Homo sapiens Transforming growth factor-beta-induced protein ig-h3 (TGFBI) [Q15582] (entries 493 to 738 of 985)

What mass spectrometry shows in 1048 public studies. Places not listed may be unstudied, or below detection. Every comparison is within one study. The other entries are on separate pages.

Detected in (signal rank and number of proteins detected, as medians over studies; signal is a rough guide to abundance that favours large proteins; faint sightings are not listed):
iPSC-derived midbrain progenitor cells [no. 4600 of 6700 (1 study)]
NCI-H929 cells [no. 5300 of 8500 (1 study)]
EBC-1 cells [no. 4900 of 7100 (1 study)]
liver sinusoidal endothelial cells [no. 4800 of 6800 (1 study)]
gastric cancer cell lines [no. 5000 of 7500 (1 study)]
SW1463 cells [no. 5500 of 8600 (1 study)]
HT-29 cells [no. 5700 of 9400 (2 studies, 5500 to 5900)]
iPSC-derived retinal pigment epithelium [no. 5200 of 7600 (1 study)]
SK-MEL-28 cells [no. 6600 of 11000 (1 study)]
HCT116 cells [no. 6400 of 9900 (2 studies, 5800 to 7000)]
embryoid bodies [no. 6500 of 9500 (1 study)]
NCI-H660 cells [no. 6500 of 9500 (1 study)]
LS180 cells [no. 7200 of 11000 (1 study)]
HEK293 cells [no. 7300 of 11000 (1 study)]

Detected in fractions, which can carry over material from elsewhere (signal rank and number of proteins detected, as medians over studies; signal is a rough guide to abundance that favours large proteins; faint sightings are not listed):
DiFi cells, supermeres [no. 1 of 1100 (2 studies)]
iPSC-derived cardiac fibroblast matrix, decellularized extracellular matrix [no. 4 of 5700 (1 study)]
HPDE6-C7 cells, cell-derived extracellular matrix [no. 2 of 570 (1 study)]
mesenchymal stem cells, culture medium [no. 3 of 950 (1 study)]
amniotic epithelial cells, culture medium [no. 4 of 890 (1 study)]
DiFi cells, extracellular nanoparticles [no. 5 of 1300 (1 study)]
LS1034 cells, culture medium [no. 14 of 5700 (1 study)]
T98G cells, culture medium [no. 4 of 450 (1 study)]
WI-26 fibroblasts, culture medium [no. 9 of 2000 (1 study)]
HaCaT cells, culture medium [no. 7 of 1100 (3 studies, 5 to 33)]
engineered vascular tissue, ECM-enriched extract (guanidine) [no. 20 of 7800 (1 study)]
ASC52telo cells, extracellular vesicles [no. 14 of 3700 (1 study)]
HBEC3-KT cells, culture medium [no. 5 of 460 (1 study)]
Capan-2 cells, culture medium [no. 6 of 560 (1 study)]
amniotic mesenchymal stem cells, culture medium [no. 8 of 970 (1 study)]
HCC4006 cells, culture medium [no. 8 of 850 (1 study)]
LN-308 cells, culture medium [no. 9 of 1100 (1 study)]
pancreatic stellate cells, culture medium [no. 14 of 2100 (1 study)]
LN-18 cells, culture medium [no. 7 of 510 (1 study)]
H1975 cells, culture medium [no. 10 of 920 (2 studies, 1 to 18)]
HBEC34-KT cells, culture medium [no. 13 of 1400 (1 study)]
N/TERT keratinocytes, culture medium [no. 10 of 740 (1 study)]
SUIT-2 cells, culture medium [no. 16 of 1900 (1 study)]
HCC4011 cells, culture medium [no. 11 of 850 (1 study)]
adipose-derived stem cells, culture medium [no. 10 of 700 (1 study)]
cancer-associated fibroblasts, culture medium [no. 18 of 2300 (2 studies, 17 to 19)]
adipose-derived mesenchymal stromal cells, culture medium [no. 12 of 870 (4 studies, 5 to 29)]
colorectal cancer cell lines, culture medium [no. 27 of 4100 (1 study)]
U251 cells, culture medium [no. 6 of 200 (1 study)]
pancreatic stellate cells, cell surface [no. 18 of 1800 (1 study)]
bone marrow mesenchymal stem cells, culture medium [no. 12 of 760 (2 studies, 8 to 16)]
SW480 cells, extracellular vesicles [no. 20 of 2000 (1 study)]
H2228 cells, culture medium [no. 17 of 1300 (1 study)]
A431 cells, culture medium [no. 16 of 1100 (1 study)]
keratinocytes, integrin adhesion complexes [no. 19 of 1500 (1 study)]
amniotic fluid, depleted of abundant proteins (Homo sapiens with Human cytomegalovirus) [no. 16 of 960 (1 study)]
A549 cells, culture medium [no. 20 of 1400 (3 studies, 15 to 38)]
engineered vascular tissue, soluble extract [no. 48 of 8100 (1 study)]
lung cancer cell lines, culture medium [no. 36 of 4100 (1 study)]
dermal fibroblasts, extracellular matrix [no. 21 of 1400 (1 study)]
mesenchymal stromal cells, culture medium [no. 7 of 150 (1 study)]
colorectal cancer organoids, culture medium [no. 35 of 3700 (1 study)]
vascular smooth muscle cells, extracellular matrix [no. 13 of 480 (1 study)]
dermal fibroblasts, culture medium [no. 14 of 540 (3 studies, 7 to 28)]
keratinocytes, culture medium [no. 25 of 1600 (1 study)]
HNSCC cell lines, culture medium [no. 34 of 3000 (1 study)]
SK-MEL-147 cells, extracellular vesicles [no. 14 of 500 (1 study)]
RPE-1 cells, culture medium [no. 13 of 410 (1 study)]
lung fibroblasts, extracellular matrix [no. 20 of 850 (1 study)]
HPDE H6c7 cells, culture medium [no. 16 of 510 (1 study)]
cardiac progenitor cells, extracellular vesicles [no. 22 of 960 (2 studies, 12 to 33)]
UM-UC-3 cells, extracellular matrix [no. 19 of 650 (1 study)]
HPDE cells, culture medium [no. 33 of 2000 (1 study)]
stem cells from human exfoliated deciduous teeth, culture medium [no. 35 of 2100 (1 study)]
skin fibroblasts, extracellular vesicles [no. 18 of 520 (1 study)]
adipose-derived mesenchymal stem cells, culture medium [no. 13 of 270 (1 study)]
osteochondral explant culture medium, culture medium [no. 17 of 450 (1 study)]
palmar fascia, decellularized extracellular matrix [no. 18 of 430 (1 study)]
RPE-1 cells, cell-derived extracellular matrix [no. 33 of 1200 (1 study)]
3D bone model, culture medium [no. 46 of 2300 (1 study)]
amniotic fluid, extracellular vesicles [no. 59 of 3400 (3 studies, 43 to 170)]
breast fibroblasts, extracellular vesicles [no. 35 of 1100 (1 study)]
nasal epithelial cells, mucus [no. 65 of 4000 (1 study)]
bone marrow mesenchymal stromal cells, culture medium [no. 36 of 1100 (2 studies, 17 to 56)]
cancer-associated myofibroblasts, culture medium [no. 35 of 1000 (1 study)]
spinal microtissues, culture medium [no. 33 of 830 (1 study)]
fibroblasts, culture medium [no. 29 of 620 (1 study)]
bronchial epithelial cells, mucus [no. 74 of 4000 (1 study)]
lung, insoluble fraction [no. 44 of 1400 (1 study)]
IMR-90 cells, culture medium [no. 20 of 270 (1 study)]
dental pulp stem cells, culture medium [no. 58 of 2300 (1 study)]
lung, extracellular matrix [no. 22 of 320 (1 study)]
HUVEC, culture medium [no. 69 of 3100 (1 study)]
adipocytes, culture medium [no. 51 of 1600 (1 study)]
mesenchymal stromal cells, extracellular vesicles [no. 60 of 2200 (1 study)]
LN-229 cells, culture medium [no. 18 of 200 (1 study)]
adipose-derived mesenchymal stem cells, extracellular vesicles [no. 6 of 21 (1 study)]
medulloblastoma cell lines, extracellular vesicles [no. 18 of 180 (1 study)]
pancreatic cancer cell lines, culture medium [no. 76 of 2900 (2 studies, 3 to 150)]
H1650 cells, culture medium [no. 38 of 730 (1 study)]
hBMSC-TERT cells, culture medium [no. 19 of 180 (1 study)]
NCI-H358 cells in decellularized lung scaffold, extracellular matrix extract (Homo sapiens with Rattus norvegicus) [no. 78 of 3000 (1 study)]
palmar fascia, culture medium [no. 17 of 140 (1 study)]
trophectoderm stem cells, cell surface [no. 46 of 1000 (1 study)]
HS-5 cells, culture medium [no. 64 of 1900 (1 study)]
skin, soluble ECM extract [no. 40 of 700 (1 study)]
dermal fibroblasts, microfibrils [no. 25 of 270 (1 study)]
Huh7 cells, culture medium [no. 59 of 1400 (1 study)]
brain tumor, extracellular matrix [no. 30 of 340 (1 study)]
cardiac fibroblasts, culture medium [no. 21 of 160 (1 study)]
786-O cells, extracellular vesicles [no. 44 of 690 (1 study)]
N/TERT keratinocytes, cell surface [no. 92 of 2800 (1 study)]
hTERT-RPE1 cells, culture medium [no. 41 of 540 (1 study)]
Wharton's jelly mesenchymal stem cells, culture medium [no. 20 of 120 (1 study)]
carotid atherosclerotic plaque, extracellular vesicles [no. 60 of 1100 (1 study)]
placenta, extracellular matrix [no. 61 of 1100 (1 study)]
MRC-5 cells, extracellular vesicles [no. 55 of 860 (2 studies, 37 to 73)]
AsPC-1 cells, culture medium [no. 70 of 1300 (1 study)]
KM12L4a cells, culture medium [no. 100 of 2700 (1 study)]
ARPE-19 cells, extracellular vesicles [no. 82 of 1700 (1 study)]
BxPC-3 cells, culture medium [no. 100 of 2600 (1 study)]
dermis, salt-extractable matrix [no. 51 of 640 (1 study)]
LoVo cells, culture medium [no. 93 of 2100 (1 study)]
cerebral organoids, culture medium [no. 18 of 79 (1 study)]
blood vessel organoids, secretome [no. 47 of 510 (1 study)]
IMR-90 cells, lysosomes [no. 78 of 1300 (1 study)]
SW480 cells, culture medium [no. 130 of 3700 (2 studies, 4 to 260)]
myotubes, culture medium [no. 110 of 2500 (1 study)]
HT-29 cells, culture medium [no. 110 of 2200 (1 study)]
aortic valve, core matrisome extract [no. 65 of 740 (1 study)]
left ventricle, extracellular matrix [no. 33 of 190 (1 study)]
metastatic melanoma tissue, extracellular vesicles [no. 200 of 6000 (1 study)]
fallopian tube, extracellular matrix-enriched fraction [no. 30 of 120 (1 study)]
dermis, guanidine-extractable matrix [no. 32 of 140 (1 study)]
glioma cells, extracellular vesicles [no. 86 of 980 (1 study)]
cerebrospinal fluid, bead-enriched fraction [no. 85 of 880 (1 study)]
H3255 cells, culture medium [no. 83 of 840 (1 study)]
fimbria, extracellular matrix-enriched fraction [no. 31 of 110 (1 study)]
adipocytes, extracellular vesicles [no. 89 of 920 (1 study)]
HT-29 cells, extracellular vesicles [no. 140 of 2300 (1 study)]
skin, cellular extract [no. 120 of 1500 (1 study)]
lung scaffold, decellularized extracellular matrix [no. 67 of 480 (1 study)]
leukocyte- and platelet-rich fibrin, culture medium [no. 92 of 900 (1 study)]
aorta, heparin cation exchange peak [no. 130 of 1900 (1 study)]
PANC-1 cells, culture medium [no. 120 of 1600 (3 studies, 37 to 210)]
omentum, extracellular matrix [no. 85 of 730 (1 study)]
J82 cells, extracellular matrix [no. 65 of 430 (1 study)]
endometrial stromal cells, culture medium [no. 80 of 620 (1 study)]
ovary, extracellular matrix-enriched fraction [no. 49 of 220 (1 study)]
MDA-MB-231 cells, culture medium [no. 160 of 2300 (4 studies, 3 to 440)]
THP-1 macrophages, culture medium [no. 110 of 1100 (2 studies, 69 to 150)]
glomerulus, extracellular matrix-enriched fraction [no. 110 of 1100 (1 study)]
LoVo cells, extracellular vesicles [no. 150 of 2000 (1 study)]
aqueous humor, depleted of abundant proteins [no. 79 of 530 (1 study)]
brain microvascular endothelial cells, extracellular vesicles [no. 160 of 2200 (2 studies, 150 to 180)]
cerebrospinal fluid, extracellular vesicles [no. 130 of 1300 (1 study)]
ascites, extracellular vesicles [no. 140 of 1600 (2 studies, 72 to 210)]
MOLM-14 cells, extracellular vesicles [no. 190 of 2800 (1 study)]
HepG2 cells, culture medium [no. 120 of 1100 (1 study)]
atherosclerotic plaque, culture medium [no. 80 of 470 (1 study)]
mesenchymal progenitors, culture medium [no. 51 of 190 (1 study)]
Caco-2 cells, culture medium [no. 170 of 2100 (2 studies, 56 to 280)]
cerebral cortex, microvessels [no. 290 of 6100 (1 study)]
musculoskeletal amyloidoma, Congo red-positive regions [no. 61 of 260 (1 study)]
vascular smooth muscle cells, extracellular vesicles [no. 200 of 2300 (2 studies, 45 to 350)]
NALM-6 cells, SMA-resistant membranes [no. 100 of 580 (1 study)]
pericardial fluid, depleted of abundant proteins [no. 83 of 380 (1 study)]
bronchial epithelial cells, apical secretome [no. 100 of 500 (1 study)]
primary hepatocytes, culture medium [no. 130 of 870 (1 study)]
pancreatic cancer cell lines, cell surface [no. 280 of 3600 (1 study)]
PANC-1 cells, extracellular vesicles [no. 250 of 2500 (1 study)]
AC16 cells, extracellular vesicles [no. 220 of 2000 (1 study)]
iPSC-derived cardiomyocytes, culture medium [no. 200 of 1500 (1 study)]
hippocampus, extracellular matrix [no. 120 of 500 (1 study)]
A549 cells, early endosomes (Homo sapiens with Influenza A virus) [no. 460 of 7400 (1 study)]
OE21 cells, culture medium [no. 190 of 1200 (1 study)]
T24 cells, extracellular matrix [no. 160 of 880 (1 study)]
blood serum, depleted of abundant proteins [no. 150 of 740 (7 studies, 100 to 220)]
aorta, whole extract [no. 190 of 1200 (1 study)]
cerebrospinal fluid, depleted of abundant proteins [no. 150 of 750 (3 studies, 97 to 160)]
blood plasma, depleted of abundant proteins [no. 180 of 1000 (16 studies, middle half 140 to 230)]
MDA-MB-231 cells, exosomes [no. 140 of 530 (1 study)]
pancreatic cancer cell lines, nucleus [no. 330 of 2800 (1 study)]
BxPC-3 cells, extracellular vesicles (Homo sapiens with Rattus norvegicus) [no. 200 of 960 (1 study)]
placenta, culture medium [no. 140 of 490 (1 study)]
lung, extracellular vesicles [no. 270 of 1800 (1 study)]
blood, depleted of abundant proteins [no. 170 of 710 (1 study)]
trophectoderm stem cells, extracellular vesicles [no. 310 of 2300 (1 study)]
pancreatic cancer cells, culture medium [no. 240 of 1300 (1 study)]
A549 cells, late endosomes (Homo sapiens with Influenza A virus) [no. 570 of 7200 (1 study)]
aorta, anion exchange late peak [no. 230 of 1200 (1 study)]
breast, extracellular matrix [no. 160 of 540 (1 study)]
HUVEC, extracellular matrix deposit [no. 280 of 1700 (1 study)]
kidney organoids, extracellular matrix [no. 430 of 3500 (1 study)]
foreskin fibroblasts, nucleus [no. 480 of 4500 (1 study)]
NCI-H358 tumoroids, extracellular matrix extract [no. 370 of 2500 (1 study)]
aorta, anion exchange early peak [no. 260 of 1200 (1 study)]
monocyte-derived macrophages, culture medium [no. 230 of 930 (1 study)]
blood plasma, extracellular vesicles [no. 240 of 930 (3 studies, 220 to 270)]
MIA PaCa-2 cells, culture medium [no. 350 of 1900 (2 studies, 260 to 430)]
MDA-MB-468 cells, culture medium [no. 400 of 2400 (1 study)]
brain, extracellular matrix [no. 290 of 1200 (1 study)]
pancreatic cancer stem cells, culture medium [no. 320 of 1400 (1 study)]
circulating angiogenic cells, culture medium [no. 290 of 1100 (1 study)]
breast adipose tissue, extracellular vesicles [no. 420 of 2300 (1 study)]
kidney tubulointerstitium, extracellular matrix-enriched fraction [no. 360 of 1500 (1 study)]
BxPC-3 cells, extracellular vesicles [no. 560 of 3600 (2 studies, 160 to 970)]
breast cancer cell lines, culture medium [no. 360 of 1500 (1 study)]
skin, amyloid fibril extract [no. 420 of 1900 (1 study)]
MIHA cells, extracellular vesicles [no. 410 of 1800 (1 study)]
16HBE14o- cells, extracellular vesicles [no. 340 of 1200 (1 study)]
lung, soluble fraction [no. 480 of 2300 (1 study)]
cerebral organoids, extracellular vesicles [no. 360 of 1300 (1 study)]
MHCCLM3 cells, extracellular vesicles [no. 400 of 1500 (1 study)]
glioblastoma cells, mitochondria-associated membranes [no. 930 of 7500 (1 study)]
pancreatic ductal adenocarcinoma cells, secretome [no. 600 of 3100 (1 study)]
RPE1 cells, DNA-protein cross-links [no. 520 of 2200 (1 study)]
HF-TERT fibroblasts, cell surface (Homo sapiens with human cytomegalovirus) [no. 490 of 1700 (1 study)]
liver, low-speed pellet [no. 720 of 3600 (1 study)]
fibroblasts, organelles (Homo sapiens with Murine respirovirus) [no. 1000 of 6700 (1 study)]
ARPE-19 cells, late endosomes [no. 620 of 2400 (1 study)]
MCF-7 cells, extracellular vesicles [no. 620 of 2300 (2 studies, 540 to 700)]
appendix, lysosome-enriched fraction [no. 630 of 2100 (1 study)]
fibroblasts, mitochondria [no. 690 of 2300 (1 study)]
angular gyrus, sarkosyl-insoluble fraction [no. 1200 of 7500 (1 study)]
fibroblasts, organelles [no. 1300 of 6700 (1 study)]
foreskin fibroblasts, cytoplasm [no. 1400 of 5900 (1 study)]

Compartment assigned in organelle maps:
dense cytosol (UniProt gives secreted and extracellular space) [MRC-5 cells]
endoplasmic reticulum (UniProt gives secreted and extracellular space) [A549 cells]

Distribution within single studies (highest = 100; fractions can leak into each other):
central nervous system cancer cell lines 100, thyroid cancer cells 76, biliary tract cancer cell lines 72, kidney cancer cell lines 62, down to ovary cancer cell lines 12
BT-549 cells 100, HCC1954 cells 71, HCC70 cells 69, HCC1187 cells 67, down to LCC2 cells 25
MDA-MB-157 cells 100, HCC38 cells 48, SUM149PT cells 37, BT-20 cells 22, down to T47D cells 14
HCC1599 cells 100, HCC1937 cells 83, MDA-MB-231 cells 79, BT-549 cells 76, down to SUM185PE cells 23
hepatic stellate cells 100, Kupffer cells 80, liver sinusoidal endothelial cells 6
foreskin fibroblasts 100, embryoid bodies 5, induced pluripotent stem cells 5
foreskin fibroblasts 100, embryoid bodies 15, embryonic stem cells 11
foreskin fibroblasts 100, embryoid bodies 36, embryonic stem cells 13
RPMI-7951 cells 100, SK-MEL-3 cells 21, SK-MEL-1 cells 16, SH-4 cells 13, down to A375 cells 3
SU.86.86 cells 100, KYSE-270 cells 22, TT cells 2
fibroblastic foci 100, mature scar 28, lung alveoli 20
fractions of trophectoderm stem cells: extracellular vesicles 100, whole 61, nanovesicles 36
skull 100, vertebra 61, pelvis 50
white adipose tissue 100, stromal vascular fraction 48, adipocytes 9
RPE1 cells 100, U2OS cells 11, HEK293T cells 5, HCT116 cells 5
SNU-387 cells 100, SNU-182 cells 58, HLE cells 15, Huh7 cells 13, down to HuH-6 cells 1
SK-MEL-147 cells 100, NCI-H1975 cells 49, LPS141 cells 43, BLM cells 13, down to A431 cells 10
cancer-associated fibroblasts culture medium 100, lung cancer cell lines culture medium 56, colorectal cancer cell lines culture medium 44, pancreatic cancer cell lines culture medium 21
SW1990 cells 100, PANC-1 cells 31, Panc 10.05 cells 21, HPAC cells 21, down to AsPC-1 cells 18
SNU-387 cells 100, SNU-182 cells 59, HLE cells 15, Huh7 cells 14, down to Huh-6 cells 1
NCI-H1975 cells culture medium 100, NCI-H1437 cells culture medium 23, NCI-H23 cells culture medium 1
GIN28 cells 100, GIN8 cells 83, astrocytes 19, GIN31 cells 9
GIN8 cells membranes 100, GIN28 cells membranes 52, GIN31 cells membranes 16, astrocytes membranes 13